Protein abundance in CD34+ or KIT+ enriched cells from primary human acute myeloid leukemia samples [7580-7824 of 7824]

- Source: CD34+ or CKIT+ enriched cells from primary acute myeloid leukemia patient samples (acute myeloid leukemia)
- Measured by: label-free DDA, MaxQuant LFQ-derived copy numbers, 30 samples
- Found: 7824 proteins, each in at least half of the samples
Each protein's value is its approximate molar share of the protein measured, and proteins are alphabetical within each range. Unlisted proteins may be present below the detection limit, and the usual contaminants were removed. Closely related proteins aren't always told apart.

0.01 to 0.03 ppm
- AGBL1, Cytosolic carboxypeptidase 4 [Q96MI9]
- ARV1, Protein ARV1 [Q9H2C2]
- ATP4A, Potassium-transporting ATPase alpha chain 1 [P20648]
- ATRN, Attractin [O75882]
- ATXN1L, Ataxin-1-like [P0C7T5]
- BICD1, Protein bicaudal D homolog 1 [Q96G01]
- BIRC3, Baculoviral IAP repeat-containing protein 3 [Q13489]
- CEMIP2, Cell surface hyaluronidase CEMIP2 [Q9UHN6]
- CTC1, CST complex subunit CTC1 [Q2NKJ3]
- DCAF10, DDB1- and CUL4-associated factor 10 [Q5QP82]
- DET1, DET1 homolog [Q7L5Y6]
- DSTYK, Dual serine/threonine and tyrosine protein kinase [Q6XUX3]
- ENTR1, Endosome-associated-trafficking regulator 1 [Q96C92]
- F5, Coagulation factor V [P12259]
- FANCL, E3 ubiquitin-protein ligase FANCL [Q9NW38]
- FMO4, Dimethylaniline monooxygenase [N-oxide-forming] 4 [P31512]
- GAB3, GRB2-associated-binding protein 3 [Q8WWW8]
- GPSM2, G-protein-signaling modulator 2 [P81274]
- HEATR5A, HEAT repeat-containing protein 5A [Q86XA9]
- HLCS, Biotin--protein ligase [P50747]
- HMMR, Hyaluronan mediated motility receptor [O75330]
- IQGAP3, Ras GTPase-activating-like protein IQGAP3 [Q86VI3]
- IQSEC2, IQ motif and SEC7 domain-containing protein 2 [Q5JU85]
- IRF1, Interferon regulatory factor 1 [P10914]
- ITGAV, Integrin alpha-V [P06756]
- JMY, Junction-mediating and -regulatory protein [Q8N9B5]
- KIF3A, Kinesin-like protein KIF3A [Q9Y496]
- KMT2E, Inactive histone-lysine N-methyltransferase 2E [Q8IZD2]
- L1TD1, LINE-1 type transposase domain-containing protein 1 [Q5T7N2]
- MAST3, Microtubule-associated serine/threonine-protein kinase 3 [O60307]
- MCOLN1, Mucolipin-1 [Q9GZU1]
- MEGF9, Multiple epidermal growth factor-like domains protein 9 [Q9H1U4]
- MICAL2, [F-actin]-monooxygenase MICAL2 [O94851]
- NOTCH2, Neurogenic locus notch homolog protein 2 [Q04721]
- NYNRIN, Protein NYNRIN [Q9P2P1]
- PAQR7, Membrane progestin receptor alpha [Q86WK9]
- PIGW, Glucosaminyl-phosphatidylinositol-acyltransferase PIGW [Q7Z7B1]
- PPP2R3C, Serine/threonine-protein phosphatase 2A regulatory subunit B'' subunit gamma [Q969Q6]
- PRR14L, Protein PRR14L [Q5THK1]
- PYROXD1, Pyridine nucleotide-disulfide oxidoreductase domain-containing protein 1 [Q8WU10]
- REV3L, DNA polymerase zeta catalytic subunit [O60673]
- RTEL1, Regulator of telomere elongation helicase 1 [Q9NZ71]
- SBF2, Myotubularin-related protein 13 [Q86WG5]
- SCLT1, Sodium channel and clathrin linker 1 [Q96NL6]
- SLC2A13, Proton myo-inositol cotransporter [Q96QE2]
- SLC2A6, Solute carrier family 2, facilitated glucose transporter member 6 [Q9UGQ3]
- SLC39A6, Zinc transporter ZIP6 [Q13433]
- SLC9A1, Sodium/hydrogen exchanger 1 [P19634]
- SMURF2, E3 ubiquitin-protein ligase SMURF2 [Q9HAU4]
- TBC1D31, TBC1 domain family member 31 [Q96DN5]
- TRPS1, Zinc finger transcription factor Trps1 [Q9UHF7]
- TSNARE1, t-SNARE domain-containing protein 1 [Q96NA8]
- USP1, Ubiquitin carboxyl-terminal hydrolase 1 [O94782]
- USP30, Ubiquitin carboxyl-terminal hydrolase 30 [Q70CQ3]
- USP33, Ubiquitin carboxyl-terminal hydrolase 33 [Q8TEY7]
- USP42, Ubiquitin carboxyl-terminal hydrolase 42 [Q9H9J4]
- WDR19, WD repeat-containing protein 19 [Q8NEZ3]
- ZNF277, Zinc finger protein 277 [Q9NRM2]
- ZNF852, Zinc finger protein 852 [Q6ZMS4]
- ZNF888, Zinc finger protein 888 [P0CJ79]

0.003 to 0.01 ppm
- AASDH, Beta-alanine-activating enzyme [Q4L235]
- ABCA2, ATP-binding cassette sub-family A member 2 [Q9BZC7]
- ABTB1, Ankyrin repeat and BTB/POZ domain-containing protein 1 [Q969K4]
- AFP, Alpha-fetoprotein [P02771]
- ALMS1, Centrosome-associated protein ALMS1 [Q8TCU4]
- AMOT, Angiomotin [Q4VCS5]
- ANKRD50, Ankyrin repeat domain-containing protein 50 [Q9ULJ7]
- APOB, Apolipoprotein B-100 [P04114]
- ARHGAP11A, Rho GTPase-activating protein 11A [Q6P4F7]
- ASB1, Ankyrin repeat and SOCS box protein 1 [Q9Y576]
- ATAD5, ATPase family AAA domain-containing protein 5 [Q96QE3]
- ATF6, Cyclic AMP-dependent transcription factor ATF-6 alpha [P18850]
- ATG14, Beclin 1-associated autophagy-related key regulator [Q6ZNE5]
- ATP7A, Copper-transporting ATPase 1 [Q04656]
- BCL9L, B-cell CLL/lymphoma 9-like protein [Q86UU0]
- BCOR, BCL-6 corepressor [Q6W2J9]
- BDP1, Transcription factor TFIIIB component B'' homolog [A6H8Y1]
- BICRAL, BRD4-interacting chromatin-remodeling complex-associated protein-like [Q6AI39]
- BRWD1, Bromodomain and WD repeat-containing protein 1 [Q9NSI6]
- BTN2A1, Butyrophilin subfamily 2 member A1 [Q7KYR7]
- C2CD3, C2 domain-containing protein 3 [Q4AC94]
- CALHM2, Calcium homeostasis modulator protein 2 [Q9HA72]
- CASP8AP2, CASP8-associated protein 2 [Q9UKL3]
- CDADC1, Cytidine and dCMP deaminase domain-containing protein 1 [Q9BWV3]
- CDT1, DNA replication factor Cdt1 [Q9H211]
- CENPE, Centromere-associated protein E [Q02224]
- CEP162, Centrosomal protein of 162 kDa [Q5TB80]
- CEP164, Centrosomal protein of 164 kDa [Q9UPV0]
- CEP290, Centrosomal protein of 290 kDa [O15078]
- CEP76, Centrosomal protein of 76 kDa [Q8TAP6]
- CYB561, Transmembrane ascorbate-dependent reductase CYB561 [P49447]
- DHX58, ATP-dependent RNA helicase DHX58 [Q96C10]
- DISC1, Disrupted in schizophrenia 1 protein [Q9NRI5]
- DNAH10, Dynein axonemal heavy chain 10 [Q8IVF4]
- DNAH3, Dynein axonemal heavy chain 3 [Q8TD57]
- DOP1A, Protein DOP1A [Q5JWR5]
- DSCAML1, Cell adhesion molecule DSCAML1 [Q8TD84]
- DYNC2I2, Cytoplasmic dynein 2 intermediate chain 2 [Q96EX3]
- E2F6, Transcription factor E2F6 [O75461]
- ECT2, Protein ECT2 [Q9H8V3]
- ENTPD4, Ectonucleoside triphosphate diphosphohydrolase 4 [Q9Y227]
- ESCO2, N-acetyltransferase ESCO2 [Q56NI9]
- FANCA, Fanconi anemia group A protein [O15360]
- FASTKD3, FAST kinase domain-containing protein 3, mitochondrial [Q14CZ7]
- FBXL17, F-box/LRR-repeat protein 17 [Q9UF56]
- FBXO11, F-box only protein 11 [Q86XK2]
- FEM1B, Protein fem-1 homolog B [Q9UK73]
- FIRRM, FIGNL1-interacting regulator of recombination and mitosis [Q9NSG2]
- FNIP1, Folliculin-interacting protein 1 [Q8TF40]
- GBA2, Non-lysosomal glucosylceramidase [Q9HCG7]
- GOLGA1, Golgin subfamily A member 1 [Q92805]
- GRK3, G protein-coupled receptor kinase 3 [P35626]
- HASPIN, Serine/threonine-protein kinase haspin [Q8TF76]
- HELZ2, 3'-5' exoribonuclease HELZ2 [Q9BYK8]
- HLX, H2.0-like homeobox protein [Q14774]
- HMGXB3, HMG domain-containing protein 3 [Q12766]
- ICAM5, Intercellular adhesion molecule 5 [Q9UMF0]
- ICE1, Little elongation complex subunit 1 [Q9Y2F5]
- IFT70A, Intraflagellar transport protein 70A [Q86WT1]
- INVS, Inversin [Q9Y283]
- ITPKC, Inositol-trisphosphate 3-kinase C [Q96DU7]
- JRKL, Jerky protein homolog-like [Q9Y4A0]
- KDM4C, Lysine-specific demethylase 4C [Q9H3R0]
- KDM6B, Lysine-specific demethylase 6B [O15054]
- KIF3B, Kinesin-like protein KIF3B [O15066]
- KIZ, Centrosomal protein kizuna [Q2M2Z5]
- KLHL26, Kelch-like protein 26 [Q53HC5]
- KMT5B, Histone-lysine N-methyltransferase KMT5B [Q4FZB7]
- LATS1, Serine/threonine-protein kinase LATS1 [O95835]
- LIPT1, Lipoyl amidotransferase LIPT1, mitochondrial [Q9Y234]
- LMO7, LIM domain only protein 7 [Q8WWI1]
- LMTK2, Serine/threonine-protein kinase LMTK2 [Q8IWU2]
- LRP6, Low-density lipoprotein receptor-related protein 6 [O75581]
- LRRC1, Leucine-rich repeat-containing protein 1 [Q9BTT6]
- LRRC28, Leucine-rich repeat-containing protein 28 [Q86X40]
- LRRC45, Leucine-rich repeat-containing protein 45 [Q96CN5]
- LRRC58, Leucine-rich repeat-containing protein 58 [Q96CX6]
- MACC1, Metastasis-associated in colon cancer protein 1 [Q6ZN28]
- MAML3, Mastermind-like protein 3 [Q96JK9]
- MCTP1, Multiple C2 and transmembrane domain-containing protein 1 [Q6DN14]
- MEGF8, Multiple epidermal growth factor-like domains protein 8 [Q7Z7M0]
- METTL25, Probable methyltransferase-like protein 25 [Q8N6Q8]
- MINK1, Misshapen-like kinase 1 [Q8N4C8]
- MLH3, DNA mismatch repair protein Mlh3 [Q9UHC1]
- MLLT6, Protein AF-17 [P55198]
- MTF1, Metal regulatory transcription factor 1 [Q14872]
- MTMR10, Myotubularin-related protein 10 [Q9NXD2]
- MYO19, Unconventional myosin-XIX [Q96H55]
- NCOA4, Nuclear receptor coactivator 4 [Q13772]
- NDST2, Bifunctional heparan sulfate N-deacetylase/N-sulfotransferase 2 [P52849]
- NEB, Nebulin [P20929]
- NEXN, Nexilin [Q0ZGT2]
- NOTCH1, Neurogenic locus notch homolog protein 1 [P46531]
- PDE7A, High affinity 3',5'-cyclic-AMP phosphodiesterase 7A [Q13946]
- PIGA, Phosphatidylinositol N-acetylglucosaminyltransferase subunit A [P37287]
- PKP4, Plakophilin-4 [Q99569]
- PLA2G4B, Cytosolic phospholipase A2 beta [P0C869]
- POMT2, Protein O-mannosyl-transferase 2 [Q9UKY4]
- PPP1R12B, Protein phosphatase 1 regulatory subunit 12B [O60237]
- PRDM15, PR domain zinc finger protein 15 [P57071]
- PTPN13, Tyrosine-protein phosphatase non-receptor type 13 [Q12923]
- R3HDM2, R3H domain-containing protein 2 [Q9Y2K5]
- RAB40C, Ras-related protein Rab-40C [Q96S21]
- RARA, Retinoic acid receptor alpha [P10276]
- RGPD1/RGPD2, RANBP2-like and GRIP domain-containing protein 1 [P0DJD0]
- RLIM, E3 ubiquitin-protein ligase RLIM [Q9NVW2]
- RUBCN, Run domain Beclin-1-interacting and cysteine-rich domain-containing protein [Q92622]
- RUNDC1, RUN domain-containing protein 1 [Q96C34]
- RWDD3, RWD domain-containing protein 3 [Q9Y3V2]
- RYR1, Ryanodine receptor 1 [P21817]
- SCAPER, S phase cyclin A-associated protein in the endoplasmic reticulum [Q9BY12]
- SECISBP2, Selenocysteine insertion sequence-binding protein 2 [Q96T21]
- SEL1L3, Protein sel-1 homolog 3 [Q68CR1]
- SERPINA4, Kallistatin [P29622]
- SFMBT2, Scm-like with four MBT domains protein 2 [Q5VUG0]
- SH3PXD2A, SH3 and PX domain-containing protein 2A [Q5TCZ1]
- SLC10A7, Sodium/bile acid cotransporter 7 [Q0GE19]
- SLC19A1, Reduced folate transporter [P41440]
- SLC23A2, Solute carrier family 23 member 2 [Q9UGH3]
- SLC4A7, Sodium bicarbonate cotransporter 3 [Q9Y6M7]
- SLX4, Structure-specific endonuclease subunit SLX4 [Q8IY92]
- SP140, Nuclear body protein SP140 [Q13342]
- SPAG1, Sperm-associated antigen 1 [Q07617]
- SPTBN5, Spectrin beta chain, non-erythrocytic 5 [Q9NRC6]
- SQLE, Squalene monooxygenase [Q14534]
- SREBF2, Sterol regulatory element-binding protein 2 [Q12772]
- TAF4B, Transcription initiation factor TFIID subunit 4B [Q92750]
- TANC1, Protein TANC1 [Q9C0D5]
- TANC2, Protein TANC2 [Q9HCD6]
- TET2, Methylcytosine dioxygenase TET2 [Q6N021]
- TLR1, Toll-like receptor 1 [Q15399]
- TNFRSF10B, Tumor necrosis factor receptor superfamily member 10B [O14763]
- TNRC18, Trinucleotide repeat-containing gene 18 protein [O15417]
- TOPORS, E3 ubiquitin-protein ligase Topors [Q9NS56]
- TPBG, Trophoblast glycoprotein [Q13641]
- TPCN1, Two pore channel protein 1 [Q9ULQ1]
- TTC7B, Tetratricopeptide repeat protein 7B [Q86TV6]
- TUBE1, Tubulin epsilon chain [Q9UJT0]
- UBXN8, UBX domain-containing protein 8 [O00124]
- VPS54, Vacuolar protein sorting-associated protein 54 [Q9P1Q0]
- WDR62, WD repeat-containing protein 62 [O43379]
- WWC3, Protein WWC3 [Q9ULE0]
- XPR1, Solute carrier family 53 member 1 [Q9UBH6]
- XYLT1, Xylosyltransferase 1 [Q86Y38]
- ZBED5, Zinc finger BED domain-containing protein 5 [Q49AG3]
- ZBTB24, Zinc finger and BTB domain-containing protein 24 [O43167]
- ZBTB4, Zinc finger and BTB domain-containing protein 4 [Q9P1Z0]
- ZBTB5, Zinc finger and BTB domain-containing protein 5 [O15062]
- ZFP62, Zinc finger protein 62 homolog [Q8NB50]
- ZFP90, Zinc finger protein 90 homolog [Q8TF47]
- ZNF184, Zinc finger protein 184 [Q99676]
- ZNF202, Zinc finger protein 202 [O95125]
- ZNF274, Neurotrophin receptor-interacting factor homolog [Q96GC6]
- ZNF502, Zinc finger protein 502 [Q8TBZ5]
- ZNF513, Zinc finger protein 513 [Q8N8E2]
- ZNF526, Zinc finger protein 526 [Q8TF50]
- ZNF597, Zinc finger protein 597 [Q96LX8]
- ZNF710, Zinc finger protein 710 [Q8N1W2]
- ZNF773, Zinc finger protein 773 [Q6PK81]
- ZNF808, Zinc finger protein 808 [Q8N4W9]
- ZNF845, Zinc finger protein 845 [Q96IR2]
- ZSWIM3, Zinc finger SWIM domain-containing protein 3 [Q96MP5]
- ZSWIM9, Uncharacterized protein ZSWIM9 [Q86XI8]

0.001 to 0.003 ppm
- ANKRD12, Ankyrin repeat domain-containing protein 12 [Q6UB98]
- APC, Adenomatous polyposis coli protein [P25054]
- ARHGAP21, Rho GTPase-activating protein 21 [Q5T5U3]
- ARHGEF17, Rho guanine nucleotide exchange factor 17 [Q96PE2]
- BLTP1, Bridge-like lipid transfer protein family member 1 [Q2LD37]
- BRAF, Serine/threonine-protein kinase B-raf [P15056]
- CNTN4, Contactin-4 [Q8IWV2]
- EDRF1, Erythroid differentiation-related factor 1 [Q3B7T1]
- EIF2AK3, Eukaryotic translation initiation factor 2-alpha kinase 3 [Q9NZJ5]
- KIF7, Kinesin-like protein KIF7 [Q2M1P5]
- MAST2, Microtubule-associated serine/threonine-protein kinase 2 [Q6P0Q8]
- MUC19, Mucin-19 [Q7Z5P9]
- PALB2, Partner and localizer of BRCA2 [Q86YC2]
- PCNX3, Pecanex-like protein 3 [Q9H6A9]
- RECK, Reversion-inducing cysteine-rich protein with Kazal motifs [O95980]
- SETD5, Histone-lysine N-methyltransferase SETD5 [Q9C0A6]
- SLC26A2, Sulfate transporter [P50443]
- TBC1D14, TBC1 domain family member 14 [Q9P2M4]
- TRPC4AP, Short transient receptor potential channel 4-associated protein [Q8TEL6]
- WDFY3, WD repeat and FYVE domain-containing protein 3 [Q8IZQ1]
- ZNF354A, Zinc finger protein 354A [O60765]

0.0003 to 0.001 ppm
- ZNF518A, Zinc finger protein 518A [Q6AHZ1]